MGAM Maltase-glucoamylase in Equus caballus

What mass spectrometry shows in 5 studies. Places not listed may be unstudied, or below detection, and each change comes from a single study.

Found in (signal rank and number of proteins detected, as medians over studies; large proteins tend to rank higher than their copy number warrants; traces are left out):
- blood serum — rank 39 of 66 (1 study)
- blood plasma — rank 68 of 130 (1 study)
- left atrium — rank 1600 of 3100 (1 study)
- common digital extensor tendon — rank 1800 of 3800 (1 study)
- deep digital flexor tendon — rank 2000 of 3900 (1 study)
- right atrium — rank 2200 of 3900 (2 studies, 1300 to 3000)
- left ventricle — rank 1800 of 2700 (1 study)
- superficial digital flexor tendon — rank 2500 of 4600 (1 study)
- right ventricle — rank 3100 of 4600 (1 study)

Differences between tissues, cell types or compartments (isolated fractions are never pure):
- Equus caballus | superficial digital flexor tendon vs common digital extensor tendon | 1.5x lower (n=19)